== Coq3, Ubiquinone biosynthesis O-methyltransferase mitochondrial in Mesocricetus auratus [A0A1U7Q717] ==

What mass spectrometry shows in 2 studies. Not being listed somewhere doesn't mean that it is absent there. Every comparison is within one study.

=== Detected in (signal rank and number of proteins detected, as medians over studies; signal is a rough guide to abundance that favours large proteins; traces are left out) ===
  inferior colliculus — no. 1800 of 5000 (1 study)
  BHK-21 cells — no. 2800 of 7000 (1 study)

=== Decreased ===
  4 °C cold exposure vs 37 °C [hamster BHK-21 fibroblast cells]: 1.4x (n=4)